## Xenopus laevis 26S proteasome non-ATPase regulatory subunit 1 (psmd1.S)

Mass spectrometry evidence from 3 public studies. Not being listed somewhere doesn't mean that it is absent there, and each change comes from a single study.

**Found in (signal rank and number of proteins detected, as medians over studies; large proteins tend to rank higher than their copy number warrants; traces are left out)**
- animal cap blastomeres: rank 460 of 740 (1 study)

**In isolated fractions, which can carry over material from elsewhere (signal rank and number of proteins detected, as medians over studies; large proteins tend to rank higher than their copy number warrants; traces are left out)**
- egg extract, sucrose gradient fraction: rank 86 of 2000 (1 study)
- egg extract, chromatin: rank 91 of 460 (1 study)